== BMP 44:12 ==

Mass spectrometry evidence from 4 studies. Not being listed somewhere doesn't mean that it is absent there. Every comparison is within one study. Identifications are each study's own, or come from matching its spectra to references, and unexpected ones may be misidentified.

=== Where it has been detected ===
lung airways (Mus musculus) | 2 studies
BT-549 cells (Homo sapiens) | 1 study
U2OS cells (Homo sapiens) | 1 study

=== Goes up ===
house dust mite sensitization vs saline, filtered air — microdissected lung airways of adult female BALB/c mice — 2.4x (n=8)
house dust mite sensitization vs saline, filtered air — microdissected lung airways of adult male BALB/c mice — 2.4x (n=8)